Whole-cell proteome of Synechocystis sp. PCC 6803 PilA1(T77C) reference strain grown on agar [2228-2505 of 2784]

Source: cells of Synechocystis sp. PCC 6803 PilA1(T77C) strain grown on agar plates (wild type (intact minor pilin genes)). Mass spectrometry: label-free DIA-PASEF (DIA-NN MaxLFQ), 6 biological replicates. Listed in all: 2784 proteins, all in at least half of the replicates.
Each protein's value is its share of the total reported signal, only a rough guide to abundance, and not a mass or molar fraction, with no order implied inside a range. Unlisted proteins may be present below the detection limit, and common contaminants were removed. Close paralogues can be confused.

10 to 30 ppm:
cbiA (Cobyrinate a,c-diamide synthase); chr1_116115; chr1_155520; chr1_168797; chr1_16997; chr1_5234; chr1_66981; cmpR (HTH-type transcriptional activator CmpR); cobQ (Cobyric acid synthase); dnaA (Chromosomal replication initiator protein DnaA); dnaE-N (DNA polymerase III subunit alpha); ftsW (Probable peptidoglycan glycosyltransferase FtsW); gdmH (Guanidine hydrolase); glmM (Phosphoglucosamine mutase); gtr (Glucose transport protein); hemW (Heme chaperone HemW); hypC (Hydrogenase maturation factor HypC); kaiB2 (Circadian clock protein KaiB2); lipA2 (Lipoyl synthase 2); menC (o-succinylbenzoate synthase); menD (2-succinyl-5-enolpyruvyl-6-hydroxy-3-cyclohexene-1-carboxylate synthase); mnmG (tRNA uridine 5-carboxymethylaminomethyl modification enzyme MnmG); mutL (DNA mismatch repair protein MutL); mutS2 (Endonuclease MutS2).
nadD (Probable nicotinate-nucleotide adenylyltransferase); Norf2; nrtD (Nitrate import ATP-binding protein NrtD); NsiR6; pbsA2 (Heme oxygenase 2); petC1 (Cytochrome b6-f complex iron-sulfur subunit 1); plsY (Glycerol-3-phosphate acyltransferase); psysx_133; queD (6-carboxy-5,6,7,8-tetrahydropterin synthase); rbpA (Putative RNA-binding protein RbpA); recO (DNA repair protein RecO); rnc1 (Ribonuclease 3 1); rsgA (Small ribosomal subunit biogenesis GTPase RsgA); rsmE (Ribosomal RNA small subunit methyltransferase E); ruvB (Holliday junction branch migration complex subunit RuvB); sbpA (Sulfate-binding protein); sll0008 (Sll0008 protein); sll0022 (Sll0022 protein); sll0088 (Sll0088 protein); sll0174 (Sll0174 protein); sll0178 (Sll0178 protein); sll0191 (Uncharacterized PKHD-type hydroxylase sll0191); sll0205 (Sll0205 protein); sll0222.
sll0240 (ABC transporter); sll0263 (Sll0263 protein); sll0280 (Sll0280 protein); sll0296 (Unidentified open reading frame); sll0309 (Sll0309 protein); sll0310 (Sll0310 protein); sll0354 (Sll0354 protein); sll0364 (Sll0364 protein); sll0369 (Sll0369 protein); sll0372 (Sll0372 protein); sll0384 (Sll0384 protein); sll0398 (Deoxyguanosinetriphosphate triphosphohydrolase-like protein); sll0428 (Sll0428 protein); sll0478 (Sll0478 protein); sll0484 (ABC transporter); sll0499 (Sll0499 protein); sll0525 (Sll0525 protein); sll0545 (Sll0545 protein); sll0547 (Sll0547 protein); sll0584; sll0641 (Sll0641 protein); sll0644 (Esterase); sll0648; sll0650 (Transposase).
sll0671; sll0691 (Sll0691 protein); sll0727 (Sll0727 protein); sll0729 (Modification methylase); sll0733 (Sll0733 protein); sll0794; sll0803 (Sll0803 protein); sll0825 (CC-adding tRNA nucleotidyltransferase); sll0867 (Sll0867 protein); sll0913 (Sll0913 protein); sll0914 (Sll0914 protein); sll0943 (Sll0943 protein); sll1001 (ABC transporter); sll1076; sll1081 (Integral membrane components of other binding-protein-dependent transport system); sll1119 (Uncharacterized protein sll1119); sll1159 (thioredoxin-dependent peroxiredoxin); sll1202 (Sll1202 protein); sll1225 (Sll1225 protein); sll1263 (Uncharacterized transporter sll1263); sll1268 (Sll1268 protein); sll1297; sll1350 (Sll1350 protein); sll1353 (Circadian input-output histidine kinase CikA).
sll1360; sll1365 (Sll1365 protein); sll1366 (Helicase of the snf2/rad54 family); sll1369 (Sll1369 protein); sll1372 (Sll1372 protein); sll1392 (Sll1392 protein); sll1407 (Sll1407 protein); sll1409; sll1439 (Sll1439 protein); sll1482 (Sll1482 protein); sll1504 (Sll1504 protein); sll1505 (Sll1505 protein); sll1544 (Response regulator like protein); sll1547 (Putative pre-16S rRNA nuclease); sll1632 (Sll1632 protein); sll1652 (Sll1652 protein); sll1658 (Sll1658 protein); sll1666; sll1683; sll1691 (Sll1691 protein); sll1696 (Sll1696 protein); sll1698 (Sll1698 protein); sll1715 (23S rRNA-specific endonuclease VapC20); sll1724.
sll1732; sll1834 (Sll1834 protein); sll1864 (Chloride channel protein); sll1906 (44.5 kD bacteriochlorophyll synthase subunit); sll1939 (Sll1939 protein); sll1942 (Sll1942 protein); sll1951 (S-layer protein); sll1998 (Transposase); sll2008 (Processing protease); sll2015 (Sll2015 protein); sll5033 (Sll5033 protein); sll5052 (Sll5052 protein); sll5060 (Circadian input-output histidine kinase CikA); sll5081 (Sll5081 protein); sll5123 (Sll5123 protein); sll7028 (Sll7028 protein); sll7030 (Sll7030 protein); sll7033 (Sll7033 protein); sll7066 (CRISPR type III-associated protein domain-containing protein); sll7070 (Uncharacterized protein); sll8002 (Sll8002 protein); slr0069 (Slr0069 protein); slr0095 (O-methyltransferase); slr0104 (Uncharacterized protein slr0104).
slr0143 (Uncharacterized WD repeat-containing protein slr0143); slr0254 (Slr0254 protein); slr0269 (Uncharacterized protein slr0269); slr0273 (Uncharacterized protein slr0273); slr0285 (Slr0285 protein); slr0299 (Slr0299 protein); slr0304 (Slr0304 protein); slr0320 (Slr0320 protein); slr0324 (OppC in a binding protein-dependent transport system); slr0373 (Slr0373 protein); slr0388 (Slr0388 protein); slr0392 (Slr0392 protein); slr0438 (Slr0438 protein); slr0446; slr0482 (Slr0482 protein); slr0492; slr0509 (Alkaline phosphatase like protein); slr0510 (Slr0510 protein); slr0514 (Slr0514 protein); slr0533 (histidine kinase); slr0646; slr0655 (Slr0655 protein); slr0668 (Slr0668 protein); slr0681 (Slr0681 protein).
slr0687; slr0751 (TPR repeat-containing protein slr0751); slr0784 (Slr0784 protein); slr0817; slr0846 (Putative HTH-type transcriptional regulator slr0846); slr0867 (Slr0867 protein); slr0883; slr0888 (Slr0888 protein); slr0914 (Slr0914 protein); slr0950 (Slr0950 protein); slr0964 (Uncharacterized protein slr0964); slr0967 (Slr0967 protein); slr0975 (Slr0975 protein); slr0976 (Slr0976 protein); slr1050 (Polyprenol-phosphate-mannose--protein mannosyltransferase); slr1052 (Slr1052 protein); slr1081 (Slr1081 protein); slr1117 (Slr1117 protein); slr1134 (Slr1134 protein); slr1142 (Slr1142 protein); slr1162 (Slr1162 protein); slr1174 (Slr1174 protein); slr1186 (Slr1186 protein); slr1290 (Uncharacterized protein slr1290).
slr1305 (Regulatory components of sensory transduction system); slr1339 (Slr1339 protein); slr1340 (Slr1340 protein); slr1343 (Slr1343 protein); slr1376 (Slr1376 protein); slr1396 (Slr1396 protein); slr1415 (Slr1415 protein); slr1425 (Slr1425 protein); slr1429 (Slr1429 protein); slr1431 (Slr1431 protein); slr1449 (Slr1449 protein); slr1450 (Slr1450 protein); slr1461 (Slr1461 protein); slr1462 (Slr1462 protein); slr1474 (Slr1474 protein); slr1478 (Slr1478 protein); slr1495 (Slr1495 protein); slr1509; slr1512 (Slr1512 protein); slr1583 (Slr1583 protein); slr1584 (OmpR subfamily); slr1591 (Slr1591 protein); slr1593 (Slr1593 protein); slr1594 (PatA subfamily).
slr1636 (Slr1636 protein); slr1657 (PleD gene product); slr1690 (Slr1690 protein); slr1736 (Homogentisate phytyltransferase); slr1776 (High affinity sulfate transporter); slr1787; slr1789 (Slr1789 protein); slr1815 (Slr1815 protein); slr1862 (Slr1862 protein); slr1866 (Slr1866 protein); slr1875 (Uncharacterized protein slr1875); slr1879; slr1911 (Slr1911 protein); slr1913 (Slr1913 protein); slr1920 (Slr1920 protein); slr1930 (Slr1930 protein); slr1935 (Slr1935 protein); slr1946 (Slr1946 protein); slr1950 (Cation-transporting ATPase E1-E2 ATPase); slr1968 (Slr1968 protein); slr1983 (histidine kinase); slr2007; slr2015 (Slr2015 protein); slr2083.
slr2115 (Slr2115 protein); slr2126 (Slr2126 protein); slr2127 (Slr2127 protein); slr5021 (Slr5021 protein); slr5022 (Slr5022 protein); slr5054 (Slr5054 protein); slr5056 (Slr5056 protein); slr5071 (Uncharacterized protein); slr5110 (Uncharacterized protein); slr6014 (Slr6014 protein); slr6097 (Type I site-specific deoxyribonuclease); slr6103 (Slr6103 protein); slr7023 (Slr7023 protein); slr7071; slr7099 (Uncharacterized protein); slr8023 (Carboxylic ester hydrolase); spkD (Serine/threonine-protein kinase D); spkE (Serine/threonine-protein kinase-like protein E); sppA (Protease 4); ssl0312 (Ssl0312 protein); ssl0564 (Response regulator like protein); ssl2069 (Ssl2069 protein); ssl2245 (Ssl2245 protein); ssl2559 (Ferredoxin).
ssl2807; ssl3829 (Ssl3829 protein); ssl5065 (Uncharacterized protein); ssl7004 (Ssl7004 protein); ssr0657 (Ssr0657 protein); ssr1260; ssr1951 (Ssr1951 protein); ssr2201 (Ssr2201 protein); ssr2333 (Ssr2333 protein); ssr2755; ssr2787; ssr5117 (Ssr5117 protein); uppP (Undecaprenyl-diphosphatase); uvrC (UvrABC system protein C).